# ADAR Adenosine deaminase RNA specific, Sus scrofa

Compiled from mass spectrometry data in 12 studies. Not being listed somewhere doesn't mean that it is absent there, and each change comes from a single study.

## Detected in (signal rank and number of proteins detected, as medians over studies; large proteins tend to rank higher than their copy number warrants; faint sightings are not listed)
• granulosa cells: #990 of 3700 (2 studies, 590 to 1400)
• jejunum: #1000 of 3500 (1 study)
• endometrium: #1700 of 5100 (1 study)
• pancreatic ductal organoids: #2300 of 8300 (1 study)
• pancreas: #2700 of 6500 (2 studies, 2300 to 3000)
• lung: #2900 of 6100 (1 study)
• pituitary gland: #3000 of 6400 (1 study)
• left ventricle: #3000 of 5000 (1 study)
• right ventricle: #3000 of 5000 (1 study)
• right atrium: #3100 of 5200 (1 study)
• cerebral cortex: #3100 of 4600 (1 study)
• left atrium: #3400 of 5200 (1 study)
• anterior pituitary cells: #4000 of 6400 (1 study)